**Coprs, Coordinator of PRMT5 and differentiation stimulator in Mus musculus**

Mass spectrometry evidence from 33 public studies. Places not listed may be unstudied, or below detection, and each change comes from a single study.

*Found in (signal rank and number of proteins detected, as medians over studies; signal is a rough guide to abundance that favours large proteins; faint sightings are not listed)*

- round spermatids	rank 1700 of 6100 (2 studies, 1500 to 1800)
- hypothalamus	rank 2600 of 7100 (2 studies, 1000 to 4200)
- oocytes	rank 2200 of 4700 (2 studies, 2100 to 2300)
- spermatogonia	rank 2800 of 7300 (1 study)
- morula	rank 1900 of 3300 (1 study)
- spermatocytes	rank 3100 of 7000 (1 study)
- cortical neurons	rank 3200 of 6200 (2 studies, 2800 to 3500)
- embryonic stem cells	rank 3200 of 5700 (6 studies, 2700 to 4400)
- NIH-3T3 cells	rank 3500 of 5700 (1 study)
- retinal progenitor cells	rank 3200 of 4700 (1 study)
- embryonic fibroblasts	rank 4100 of 6200 (2 studies, 3700 to 4600)
- testis	rank 4900 of 8600 (3 studies, 4800 to 7200)
- pluripotent stem cells	rank 4600 of 7000 (1 study)
- posterior presomitic mesoderm	rank 4900 of 7400 (1 study)
- kidney	rank 4700 of 6800 (1 study)

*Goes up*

- mouse embryonic stem cell-derived gastruloids | 48 h vs 0 h | 1.9x (n=3)
- mouse embryonic stem cell-derived gastruloids | 72 h vs 0 h | 1.5x (n=3)
- liver of mice | CDAHFD vs regular chow | 1.5x (n=6)
- cultured primary mouse mast cells | IL-4 vs untreated | 1.5x (n=4)
- cultured primary mouse mast cells | IgE and IL-4 vs untreated | 1.6x (n=4)
- neural stem cells differentiated in culture from mouse E14 embryonic stem cells | Mettl9 knockout vs wild type | 2.3x (n=3)

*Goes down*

- brain of C57BL/6J mice | 4 weeks vs 1 week of age | 4.2x (n=9)
- mouse E14Tg2a embryonic stem cells | serum/LIF steady state vs 2iL ground state | 1.8x (n=3)
- oocytes isolated from mouse ovaries | postnatal day 15 vs day 10 | 2.8x (n=6)
- sorted male germ cells from mouse testis | round spermatids vs late diplotene spermatocytes | 1.7x (n=3)

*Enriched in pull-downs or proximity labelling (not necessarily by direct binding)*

- streptavidin pull-downs from L3-L5 dorsal root ganglia of adult mice fed biotin water | Advillin-Cre TurboID vs Cre-negative control, both given biotin water | quantified only in TurboID neurons (n=8)
- anti-FLAG immunoprecipitates from mouse embryonic stem cells | tagged Ago2 pull-down vs untagged control | 14x (n=3)